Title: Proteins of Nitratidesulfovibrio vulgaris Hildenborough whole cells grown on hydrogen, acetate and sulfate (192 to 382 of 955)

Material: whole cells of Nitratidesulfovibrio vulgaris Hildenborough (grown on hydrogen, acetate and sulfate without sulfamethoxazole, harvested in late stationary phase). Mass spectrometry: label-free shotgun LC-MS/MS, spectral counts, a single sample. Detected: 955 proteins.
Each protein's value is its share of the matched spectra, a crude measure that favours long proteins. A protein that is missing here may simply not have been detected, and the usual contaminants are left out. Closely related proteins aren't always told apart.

192. ATP-dependent Clp protease ATP-binding subunit ClpX (clpX) — 0.12%
193. UTP--glucose-1-phosphate uridylyltransferase (galU) — 0.12%
194. 3-isopropylmalate dehydrogenase (leuB) — 0.12%
195. Fructose-1,6-bisphosphatase (glpX) — 0.12%
196. Phenylacetate-coenzyme A ligase (paaK-2) — 0.12%
197. CTP synthase (pyrG) — 0.12%
198. 4-hydroxy-tetrahydrodipicolinate synthase (dapA) — 0.12%
199. Universal stress protein family (DVU_0893) — 0.12%
200. Spermatogenesis-associated protein 20-like TRX domain-containing protein (DVU_0725) — 0.12%
201. Gamma-glutamyl phosphate reductase (proA) — 0.12%
202. Protein DVU_0531 (DVU_0531) — 0.12%
203. Ribonuclease Y (rny) — 0.12%
204. Elongation factor Ts (tsf) — 0.11%
205. Acetylglutamate kinase (argB) — 0.11%
206. NeuB family protein (DVU_0349) — 0.11%
207. Large ribosomal subunit protein uL3 (rplC) — 0.11%
208. Arginine N-succinyltransferase, beta subunit, putative (DVU_1592) — 0.11%
209. RNA-binding protein KhpB (khpB) — 0.11%
210. Transcriptional regulator, putative (DVU_3080) — 0.11%
211. Small ribosomal subunit protein bS6 (rpsF) — 0.11%
212. Small ribosomal subunit protein uS8 (rpsH) — 0.11%
213. Uncharacterized protein (DVU_0266) — 0.11%
214. Conserved domain protein (DVU_0907) — 0.11%
215. HD domain protein (DVU_2903) — 0.11%
216. Glutamate-1-semialdehyde 2,1-aminomutase (hemL) — 0.1%
217. Aminotransferase (DVU_0891) — 0.1%
218. Phage shock protein A (pspA) — 0.1%
219. Cell division protein FtsZ (ftsZ) — 0.1%
220. Cytochrome c family protein (DVU_2483) — 0.1%
221. Ribose-phosphate pyrophosphokinase (prsA) — 0.1%
222. Protein HflC (DVU_0683) — 0.1%
223. Large ribosomal subunit protein bL17 (rplQ) — 0.1%
224. Lon protease (lon) — 0.1%
225. Phenylacetate-coenzyme A ligase, putative (DVU_3253) — 0.1%
226. Ribonuclease G (DVU_3055) — 0.1%
227. Cobyrinic acid a,c-diamide synthase family protein (DVU_1438) — 0.1%
228. Peptidase, M16 family (DVU_0941) — 0.1%
229. Nitrate reductase, gamma subunit, putative (DVU_1290) — 0.1%
230. Copper-translocating P-type ATPase (DVU_2324) — 0.1%
231. L-lactate permease (DVU_3026) — 0.1%
232. Citramalate synthase (DVU_1914) — 0.1%
233. Peptidase, U32 family (DVU_3314) — 0.096%
234. glycine dehydrogenase (aminomethyl-transferring) (gcvPB) — 0.096%
235. Aspartokinase (DVU_1913) — 0.096%
236. Phosphonates import ATP-binding protein PhnC (phnC) — 0.096%
237. Ribosomal protein S1, putative (DVU_1469) — 0.096%
238. Ech hydrogenase, subunit EchC, putative (DVU_0432) — 0.096%
239. Sulfite reductase, assimilatory-type (DVU_1597) — 0.096%
240. Methyl-accepting chemotaxis protein (DVU_2295) — 0.096%
241. Methyl-accepting chemotaxis protein (DVU_1962) — 0.096%
242. Universal stress protein family (DVUA0005) — 0.096%
243. GDP-mannose 4,6-dehydratase (gmd) — 0.096%
244. Alcohol dehydrogenase, iron-containing (DVU_2201) — 0.096%
245. Acetyl-coenzyme A synthetase (acsA) — 0.096%
246. endopeptidase La (DVU_1893) — 0.096%
247. Chemoreceptor protein A (dcrA) — 0.096%
248. Single-stranded DNA-binding protein (ssb) — 0.096%
249. RND efflux system, outer membrane protein, NodT family (DVU_0062) — 0.096%
250. Rhodanese-like domain protein (DVU_1368) — 0.096%
251. Phosphoribosylformylglycinamidine synthase subunit PurL (purL) — 0.096%
252. Lipoprotein, putative (DVU_1039) — 0.089%
253. Large ribosomal subunit protein bL21 (rplU) — 0.089%
254. Menaquinone reductase, integral membrane subunit (qrcD) — 0.089%
255. Large ribosomal subunit protein uL23 (rplW) — 0.089%
256. Saccharopine dehydrogenase (lys1) — 0.089%
257. Pre-heme d1 synthase (DVU_0857) — 0.089%
258. Cytochrome d ubiquinol oxidase, subunit I (cydA) — 0.089%
259. Sensory box protein (DVU_2590) — 0.089%
260. Large ribosomal subunit protein uL14 (rplN) — 0.089%
261. fructose-bisphosphate aldolase (fba) — 0.089%
262. Ech hydrogenase, subunit EchF, putative (DVU_0429) — 0.089%
263. Aldehyde dehydrogenase (NADP) family protein (DVU_3294) — 0.089%
264. Formate dehydrogenase, beta subunit, putative (DVU_2481) — 0.089%
265. DNA topoisomerase 1 (topA) — 0.089%
266. Hydroxylamine reductase (hcp) — 0.089%
267. endopeptidase La (DVU_1472) — 0.089%
268. Riboflavin biosynthesis protein RibBA (ribAB) — 0.089%
269. Chaperone protein ClpB (clpB) — 0.089%
270. 3-isopropylmalate dehydratase large subunit (leuC) — 0.089%
271. Argininosuccinate synthase (argG) — 0.089%
272. AMP-binding enzyme family protein (DVU_3065) — 0.089%
273. Ion-translocating oxidoreductase complex subunit B (rnfB) — 0.089%
274. Nif-specific regulatory protein (nifA-1) — 0.089%
275. Phosphoglucosamine mutase (glmM) — 0.089%
276. Argininosuccinate lyase (argH) — 0.089%
277. Aspartate--tRNA(Asp/Asn) ligase (aspS) — 0.089%
278. Acetolactate synthase (ilvB-2) — 0.089%
279. ThiJ/PfpI family protein (DVU_0995) — 0.082%
280. Mechanosensitive ion channel family protein (DVU_1544) — 0.082%
281. Signal recognition particle protein (ffh) — 0.082%
282. GTPase Der (der) — 0.082%
283. Oxidoreductase, 2-nitropropane dioxygenase family (DVU_2064) — 0.082%
284. biotin carboxylase (DVU_2226) — 0.082%
285. Anaerobic ribonucleoside-triphosphate reductase, putative (DVU_2947) — 0.082%
286. Glutamyl-tRNA(Gln) amidotransferase subunit A (gatA) — 0.082%
287. Methyl-accepting chemotaxis protein (DVU_0170) — 0.082%
288. Ion-translocating oxidoreductase complex subunit G (rnfG) — 0.082%
289. DNA gyrase subunit B (gyrB) — 0.082%
290. Methyl-accepting chemotaxis protein (DVU_3082) — 0.082%
291. ThiH protein, putative (DVU_1765) — 0.082%
292. Pyruvate flavodoxin/ferredoxin oxidoreductase, thiamine diP-binding domain protein (DVU_3349) — 0.082%
293. D-isomer specific 2-hydroxyacid dehydrogenase family protein (DVU_0339) — 0.082%
294. Dehydrogenase, FMN-dependent family (DVU_2784) — 0.082%
295. Large ribosomal subunit protein uL16 (rplP) — 0.082%
296. Multidrug resistance protein, putative (DVU_0061) — 0.082%
297. Tungsten formylmethanofuran dehydrogenase family protein/molybdopterin binding protein (DVU_0175) — 0.082%
298. DUF4139 domain-containing protein (DVU_0631) — 0.082%
299. Trigger factor (tig) — 0.082%
300. Phosphoribosylformylglycinamidine cyclo-ligase (purM) — 0.082%
301. uroporphyrinogen-III C-methyltransferase (DVU_0734) — 0.082%
302. NAD-dependent epimerase/dehydratase family protein (DVU_3356) — 0.082%
303. Glutamine--fructose-6-phosphate aminotransferase [isomerizing] (glmS) — 0.082%
304. Universal stress protein (DVU_1030) — 0.082%
305. HTH OST-type domain-containing protein (DVU_0091) — 0.075%
306. Amino acid ABC transporter, periplasmic amino acid-binding protein (DVU_0966) — 0.075%
307. Phosphate import ATP-binding protein PstB (pstB) — 0.075%
308. Small ribosomal subunit protein uS12 (rpsL) — 0.075%
309. Formate dehydrogenase, beta subunit, putative (DVU_0588) — 0.075%
310. Methyl-accepting chemotaxis protein, putative (DVU_3035) — 0.075%
311. Malate synthase G (glcB) — 0.075%
312. 3-phosphoshikimate 1-carboxyvinyltransferase (aroA) — 0.075%
313. Adenine deaminase (ade) — 0.075%
314. Methyl-accepting chemotaxis protein (DVU_2585) — 0.075%
315. ATP-dependent RNA helicase, DEAD/DEAH box family (DVU_3088) — 0.075%
316. Proline--tRNA ligase (proS) — 0.075%
317. Formate-dependent phosphoribosylglycinamide formyltransferase (purT) — 0.075%
318. Amino acid ABC transporter, periplasmic-binding protein (DVU_0712) — 0.075%
319. Small ribosomal subunit protein uS11 (rpsK) — 0.075%
320. Transporter, putative (DVU_0766) — 0.075%
321. Probable glycine dehydrogenase (decarboxylating) subunit 1 (gcvPA) — 0.075%
322. High-affinity branched chain amino acid ABC transporter, periplasmic branched chain amino acid-binding protein (DVU_0547) — 0.075%
323. Restriction endonuclease type I HsdR N-terminal domain-containing protein (DVU_2837) — 0.075%
324. Sensory/regulatory protein RpfC (DVU_3045) — 0.075%
325. YkgJ family cysteine cluster protein (DVU_3274) — 0.068%
326. DNA-binding domain, excisionase family (DVU_3193) — 0.068%
327. Large ribosomal subunit protein uL11 (rplK) — 0.068%
328. Outer membrane protein OmpH, putative (DVU_2370) — 0.068%
329. Peptidase, M23/M37 family (DVU_1851) — 0.068%
330. 4-hydroxy-tetrahydrodipicolinate reductase (dapB) — 0.068%
331. Pyruvate ferredoxin oxidoreductase, beta subunit (porB) — 0.068%
332. Metallo-beta-lactamase family protein (DVU_1530) — 0.068%
333. UPF0324 membrane protein DVU_0943 (DVU_0943) — 0.068%
334. Glucose-1-phosphate cytidylyl-transferase (DVU_0072) — 0.068%
335. Redox-sensing transcriptional repressor Rex (rex) — 0.068%
336. Pyruvate ferredoxin oxidoreductase, alpha subunit, putative (DVU_1945) — 0.068%
337. Conserved domain protein (DVU_1985) — 0.068%
338. succinate dehydrogenase (fdrA) — 0.068%
339. ATPase domain protein (DVU_1109) — 0.068%
340. 3-octaprenyl-4-hydroxybenzoate carboxy-lyase family protein (DVU_2320) — 0.068%
341. Cytochrome c oxidase subunit 2 (DVU_1812) — 0.068%
342. Protein-export membrane protein SecF (secF) — 0.068%
343. Carboxyl-terminal protease (DVU_2336) — 0.068%
344. DUF342 domain-containing protein (DVU_1448) — 0.068%
345. GTPase Era (era) — 0.068%
346. Homocysteine biosynthesis enzyme sulfur-incorporation domain-containing protein (DVU_2938) — 0.068%
347. Tyrosine--tRNA ligase (tyrS) — 0.068%
348. Long-chain-fatty-acid--CoA ligase (fadD) — 0.068%
349. Phenylacetate-coenzyme A ligase (paaK-3) — 0.068%
350. Hydrogenase, iron-sulfur cluster-binding subunit, putative (DVU_2401) — 0.068%
351. ATP-dependent 6-phosphofructokinase (pfkA) — 0.068%
352. histidine kinase (DVU_3062) — 0.068%
353. Aconitate hydratase A (DVU_1064) — 0.068%
354. Flagellar hook-associated protein 2 (DVU_0863) — 0.068%
355. Thiosulfate reductase, putative (DVU_0173) — 0.068%
356. DHH family protein (DVU_0456) — 0.062%
357. Dihydroorotase (pyrC) — 0.062%
358. Oxidoreductase, short-chain dehydrogenase/reductase family (DVU_1784) — 0.062%
359. Phosphate regulon transcriptional regulatory protein PhoB (phoB) — 0.062%
360. Bifunctional chorismate mutase/prephenate dehydratase (DVU_0462) — 0.062%
361. DNA polymerase I (polA) — 0.062%
362. Selenocysteine-specific elongation factor (selB) — 0.062%
363. Amino acid ABC transporter, periplasmic amino acid-binding protein (DVU_0675) — 0.062%
364. Multiphosphoryl transfer protein, putative (DVU_0981) — 0.062%
365. Peptidase, M16 family (DVU_1430) — 0.062%
366. 6-phosphogluconolactonase (pgl) — 0.062%
367. DUF1722 domain-containing protein (DVU_2976) — 0.062%
368. Cytokinin riboside 5'-monophosphate phosphoribohydrolase (DVU_1529) — 0.062%
369. histidine kinase (DVU_3061) — 0.062%
370. Phosphonate ABC transporter, periplasmic phosphonate-binding protein, putative (DVU_1937) — 0.062%
371. Small ribosomal subunit protein uS15 (rpsO) — 0.062%
372. Radical SAM domain protein (DVU_0182) — 0.062%
373. 4-hydroxy-3-methylbut-2-en-1-yl diphosphate synthase (flavodoxin) (ispG) — 0.062%
374. HDIG domain protein (DVU_1882) — 0.062%
375. Phosphoenolpyruvate synthase (DVU_2739) — 0.062%
376. tRNA (adenine(58)-N(1))-methyltransferase TrmI (DVU_3053) — 0.062%
377. Glutamine--tRNA ligase (glnS) — 0.062%
378. Small ribosomal subunit protein uS17 (rpsQ) — 0.062%
379. Small ribosomal subunit protein bS18 (rpsR) — 0.062%
380. Adenylate kinase (adk) — 0.062%
381. Aminotransferase, classes I and II (DVU_2364) — 0.062%
382. Uncharacterized protein (DVU_1005) — 0.062%